Schizosaccharomyces pombe rhp16, ATP-dependent helicase rhp16 [P79051]

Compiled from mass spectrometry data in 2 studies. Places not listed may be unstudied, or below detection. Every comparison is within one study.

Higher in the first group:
phosphate-free medium for 8 h vs before starvation, in Schizosaccharomyces pombe whole-cell lysates: 1.6-fold
phosphate-free medium for 12 h vs before starvation, in Schizosaccharomyces pombe whole-cell lysates: 2.2-fold
phosphate-free medium for 24 h vs before starvation, in Schizosaccharomyces pombe whole-cell lysates: 2.4-fold

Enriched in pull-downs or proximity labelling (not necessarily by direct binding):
GFP-CENP-A (Cnp1) pull-down vs untagged control, in anti-GFP pull-downs of MNase-solubilized chromatin from fission yeast cells: 360-fold (n=4)